pdt1 (Manganese transporter pdt1), Schizosaccharomyces pombe

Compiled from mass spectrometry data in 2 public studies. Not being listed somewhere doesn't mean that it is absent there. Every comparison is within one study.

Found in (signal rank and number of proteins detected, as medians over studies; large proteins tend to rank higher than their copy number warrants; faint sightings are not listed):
cultured cells — #1600 of 3600 (1 study)

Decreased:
Schizosaccharomyces pombe whole-cell lysates | phosphate-free medium for 4 h vs before starvation | 1.4×
Schizosaccharomyces pombe whole-cell lysates | phosphate-free medium for 8 h vs before starvation | 1.7×
Schizosaccharomyces pombe whole-cell lysates | phosphate-free medium for 12 h vs before starvation | 1.7×